Protein content of mitochondria isolated from wild-type human HEK293 cells [1-459 of 2754]

Mitochondria were isolated from wild-type human embryonic kidney HEK293 cells and their proteins measured by label-free mass spectrometry. These cells served as the control for a study of SFXN4, a mitochondrial inner-membrane protein needed for assembly of respiratory complex I.

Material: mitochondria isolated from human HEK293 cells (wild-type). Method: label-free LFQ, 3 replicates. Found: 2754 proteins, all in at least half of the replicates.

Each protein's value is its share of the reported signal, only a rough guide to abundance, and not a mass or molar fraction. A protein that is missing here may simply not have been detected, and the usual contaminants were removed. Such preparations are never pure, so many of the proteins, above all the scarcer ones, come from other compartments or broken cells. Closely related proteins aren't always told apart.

Rank	Gene	Abundance (ppm)
1	HSPD1	34000
2	HSPA9	21000
3	ATP5F1B	20000
4	ATP5F1A	14000
5	MDH2	14000
6	ACTG1/ACTB	12000
7	LRPPRC	11000
8	HSP90B1	11000
9	PHB1	9800
10	C1QBP	9800
11	GAPDH	9100
12	SLC25A5	9000
13	PRDX3	7800
14	ATP1A1	7800
15	SHMT2	7800
16	HSPA5	7500
17	VDAC1	7100
18	OAT	6900
19	HSPE1	6500
20	TUFM	6400
21	SPTAN1	6100
22	PDIA3	5900
23	ALDH18A1	5900
24	GOT2	5700
25	CS	5600
26	PHB2	5500
27	CALR	5500
28	TRAP1	5200
29	P4HB	5200
30	ALDOA	5100
31	CANX	5000
32	EEF1A1/EEF1A1P5	4800
33	FLNA	4700
34	AK2	4500
35	VDAC2	4500
36	HSPA8	4200
37	HSPA1A/HSPA1B	4200
38	SDHA	4000
39	GLUD1/GLUD2	3900
40	SPTBN1	3800
41	DLD	3700
42	EEF2	3700
43	IMMT	3700
44	LRRC59	3600
45	AIFM1	3600
46	HADHA	3400
47	MYH10	3400
48	ENO1	3300
49	PRDX4	3300
50	HSD17B10	3300
51	ATAD3A	3200
52	HSP90AA1	3200
53	ECHS1	3200
54	GANAB	3100
55	SSBP1	3100
56	MYH9	3000
57	ACAT1	3000
58	UQCRC1	3000
59	COX5A	2800
60	ACTN4	2800
61	IRS4	2700
62	ATP2A2	2700
63	TUBB4B	2700
64	TUBA1B/TUBA4A	2600
65	IARS2	2600
66	ETFA	2600
67	ATP5PD	2500
68	ACO2	2500
69	GATD3	2500
70	LONP1	2400
71	H2BC26/H2BC21/H2BC3/…	2400
72	SLC25A3	2400
73	STOML2	2400
74	TIMM50	2300
75	BSG	2200
76	PDIA4	2200
77	PPIF	2200
78	PRDX1	2200
79	PDIA6	2200
80	PITRM1	2200
81	ECH1	2200
82	COX4I1	2100
83	RPN1	2100
84	UQCRC2	2100
85	PRKCSH	2100
86	IDH3A	2100
87	TIMM44	2000
88	PPIB	2000
89	TFAM	2000
90	ANXA2/ANXA2P2	2000
91	SLC3A2	2000
92	ATP1B3	2000
93	SFXN1	2000
94	CKAP4	1900
95	PDHB	1900
96	PMPCA	1900
97	PPIA	1900
98	ETFB	1900
99	ALDH2	1800
100	TXNDC5	1800
101	LETM1	1800
102	PARP1	1800
103	PKM	1800
104	DHX30	1800
105	PGRMC1	1800
106	HADHB	1800
107	ATP5PB	1800
108	SLC1A5	1800
109	VIM	1800
110	VDAC3	1800
111	MTHFD1L	1700
112	CYB5R3	1700
113	GRSF1	1700
114	TOMM70	1700
115	SLC25A13	1700
116	PDHA1	1600
117	SOD2	1600
118	FH	1600
119	DARS2	1600
120	PGAM5	1600
121	EZR	1600
122	EPB41L2	1500
123	PMPCB	1500
124	EIF5A/EIF5AL1/EIF5A2	1500
125	COX5B	1500
126	TOMM22	1500
127	FASN	1500
128	OPA1	1500
129	VCP	1500
130	DLAT	1500
131	ACAA2	1500
132	SND1	1500
133	MRPL12	1400
134	ME2	1400
135	CALM3/CALM2/CALM1	1400
136	TOMM40	1400
137	ACTC1/ACTG2/ACTA1/…	1400
138	H4C1	1400
139	CKB	1400
140	CYC1	1400
141	TRMT10C	1400
142	PRKDC	1400
143	KTN1	1400
144	AHNAK	1400
145	SDHB	1300
146	YWHAE	1300
147	BCAP31	1300
148	HADH	1300
149	HSP90AB1	1300
150	CALU	1300
151	GK/GK3	1300
152	HK1	1300
153	RPL4	1300
154	COX6B1	1300
155	AGK	1300
156	HYOU1	1300
157	SLIRP	1300
158	GRPEL1	1300
159	OXCT1	1300
160	ATP5F1C	1200
161	MYL6	1200
162	DYNC1H1	1200
163	NME2	1200
164	RPN2	1200
165	AFG3L2	1200
166	CLPX	1200
167	SARS2	1200
168	RPS27A	1200
169	ALDH1B1	1200
170	IDH3B	1200
171	DLST	1200
172	H1-4	1200
173	CTNNA1	1200
174	HSD17B4	1200
175	SLC25A1	1200
176	NDUFS3	1200
177	PNPT1	1100
178	LDHB	1100
179	ATP5PO	1100
180	CKMT1A	1100
181	MTHFD2	1100
182	CFL1	1100
183	HNRNPA1/HNRNPA1L2	1100
184	LAP3	1100
185	NDUFA5	1100
186	TPI1	1100
187	MRPS22	1100
188	DDOST	1100
189	MCCC2	1100
190	NNT	1000
191	RPL6	1000
192	RAB11B	1000
193	GOLGB1	1000
194	VAPA	1000
195	NDUFS2	1000
196	ITGB1	1000
197	SLC16A1	990
198	GNB1	990
199	TIMM13	990
200	GFM1	980
201	RAB7A	970
202	H2AZ2/H2AZ1	970
203	BASP1	970
204	ATP5PF	970
205	RPL12	960
206	RPL10A	950
207	MRPS27	940
208	MT-CO2	940
209	LMAN2	940
210	TSFM	930
211	ALDH7A1	930
212	HNRNPM	920
213	CLTC	920
214	ESYT1	920
215	NDUFS1	920
216	HLA-A	910
217	OGDH	910
218	UQCRFS1/UQCRFS1P1	910
219	OCIAD1	910
220	ATAD1	900
221	TUBB	900
222	CHCHD3	890
223	RPLP2	890
224	ACADM	890
225	CCDC47	890
226	GLA	870
227	GLS	870
228	SLC25A6	870
229	TBRG4	860
230	UQCRH	860
231	SLC25A4	850
232	ATP5F1D	840
233	SAMM50	840
234	PYCR2	840
235	PSAP	830
236	ACOT1	830
237	DAP3	830
238	CPOX	820
239	NDUFA9	820
240	ECI2	820
241	RPLP0/RPLP0P6	820
242	YME1L1	810
243	RAP1A	810
244	PTCD3	800
245	RPL17	800
246	ATP5IF1	800
247	EPB41L3	800
248	NOMO2/NOMO3	800
249	RPL7A	790
250	SCP2	790
251	RPL5	790
252	NDUFAB1	780
253	KPNB1	780
254	RPL7	780
255	SLC25A11	780
256	LMAN1	780
257	YARS2	770
258	NDUFA4	770
259	HNRNPA2B1	770
260	NDUFAF2	760
261	IPO5	760
262	NDUFA8	750
263	RPLP1	750
264	ATP2B1	740
265	POLDIP2	740
266	ATP5MF	740
267	MRPS9	730
268	RPL3	730
269	RRBP1	720
270	NSF	720
271	MRPL37	720
272	PABPC1	720
273	SUCLG1	720
274	AASS	720
275	RAB10	710
276	HDHD5	710
277	CTSD	710
278	ACADSB	710
279	SCRIB	700
280	RCN1	700
281	TOMM20	690
282	PFN1	690
283	SERPINH1	690
284	RHOA	680
285	NPM1	680
286	MYL12A/MYL12B/MYL9	680
287	SEC63	670
288	TP53	670
289	PRDX2	670
290	TACO1	670
291	COA6	660
292	NDUFS8	660
293	MTDH	660
294	ZMPSTE24	660
295	MARCKS	660
296	MRPL38	660
297	SUCLA2	660
298	MIA3	650
299	MRPL53	650
300	MRPS7	650
301	PRDX5	650
302	YWHAZ	650
303	CCT2	650
304	HSD17B12	650
305	BCAT2	640
306	CYB5B	640
307	MRPS35	640
308	HNRNPK	640
309	H3-3A	630
310	ECI1	620
311	MRPS31	620
312	NDUFB10	620
313	CHCHD4	620
314	PA2G4	620
315	COX6C	620
316	TFRC	620
317	AP2B1	620
318	RANBP2	620
319	MTHFD1	610
320	TXN2	610
321	FDFT1	610
322	MTX2	610
323	TMED10	610
324	CLPP	600
325	NCL	600
326	UQCRB	600
327	HEXB	590
328	HACD3	590
329	RAB5C	590
330	NDUFAF4	580
331	CYCS	580
332	AK4	580
333	ACSL3	580
334	NIPSNAP2	580
335	AK3	580
336	GPD2	580
337	CLPB	580
338	TMX1	570
339	CDC42	570
340	MYO1D	570
341	PPP2R1A	570
342	ERP44	560
343	LDHA	560
344	MRPL44	560
345	LAMP2	560
346	DSP	560
347	DNAJA3	560
348	CTNND1	560
349	MACF1	550
350	TM9SF3	550
351	MIPEP	550
352	SLC25A10	550
353	IDH2	550
354	EMD	550
355	NUDT19	550
356	SSR4	550
357	POR	550
358	CCT5	540
359	DSG2	540
360	LAMC1	540
361	PPA2	540
362	AARS2	530
363	TECR	530
364	SLC12A2	530
365	FKBP8	530
366	POLRMT	530
367	MRPS34	520
368	EPRS1	520
369	REEP5	520
370	RCN2	520
371	ATP5MK	520
372	AKAP1	520
373	SYNCRIP	510
374	COX6A1	510
375	PPP1CC	510
376	UQCRQ	510
377	CCT3	510
378	RPL23	510
379	MRPL50	510
380	GPI	500
381	IQGAP1	500
382	SDF4	500
383	TST	500
384	CPT2	500
385	FLNB	500
386	EIF4A1	500
387	FAM136A	500
388	HNRNPU	500
389	NDUFA13	500
390	RPS2	500
391	ATP5MG	490
392	NUCB1	490
393	JUP	490
394	CADM1	490
395	FAM3C	490
396	PARK7	490
397	SUPV3L1	490
398	TMPO	490
399	TARS2	480
400	ABCD3	480
401	KRT8	480
402	MRPL4	480
403	EEF1G	480
404	GNAS	480
405	LAMP1	480
406	FECH	480
407	RTN4	480
408	RACK1	480
409	EMC1	480
410	MRPL47	480
411	XRCC6	480
412	CCT8	470
413	CNP	470
414	MYO1B	470
415	PCBP1	470
416	MMUT	470
417	SSR1	470
418	ERP29	470
419	RPS4X	460
420	PDHX	460
421	NT5DC2	460
422	MT-ATP8	460
423	MRPS23	460
424	MRPL13	460
425	MRPL28	460
426	ATP1B1	460
427	TMED2	460
428	HINT2	450
429	RAN	450
430	FAM162A	450
431	COMT	450
432	ERLIN2	450
433	TMED9	450
434	RPL18	450
435	SUCLG2	450
436	MTCH2	450
437	MRPL49	450
438	ACAD9	450
439	NIPSNAP1	450
440	STT3A	440
441	CNPY2	440
442	MRPL45	440
443	CRTAP	440
444	HMGB1/HMGB1P1	440
445	AGPS	440
446	RHOT2	440
447	CCT6A	440
448	AP2A1	430
449	UTRN	430
450	PLOD1	430
451	ERO1A	430
452	MRPL19	430
453	MRPL10	430
454	MRPL17	430
455	MRPS18B	430
456	MSN	430
457	RPL11	420
458	DDX3X/DDX3Y	420
459	MRPL15	420

The most abundant proteins are mitochondrial matrix chaperones (HSPD1, HSPA9, HSPE1, TRAP1), ATP synthase subunits, TCA cycle enzymes (MDH2, CS) and amino-acid metabolism enzymes (OAT, GOT2, SHMT2, ALDH18A1). ER proteins (HSP90B1, HSPA5, CALR, CANX, PDIA3), glycolytic enzymes, actin and spectrins are also prominent, so this is a crude mitochondrial fraction rather than pure organelles. Values are each protein's share of the summed signal, not absolute amounts.